## Nucleolar preribosomal GTPase, putative (PF3D7_0528800), Plasmodium falciparum

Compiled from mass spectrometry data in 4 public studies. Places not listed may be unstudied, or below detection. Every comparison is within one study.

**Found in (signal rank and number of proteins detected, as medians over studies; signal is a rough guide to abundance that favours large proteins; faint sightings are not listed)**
asexual blood stage (Plasmodium falciparum with Homo sapiens)  rank 1400 of 5900 (1 study)
gametocytes  rank 1300 of 4300 (1 study)
cultured cells  rank 1800 of 3800 (2 studies, 800 to 2900)
cultured cells (Plasmodium falciparum with Homo sapiens)  rank 1500 of 2600 (1 study)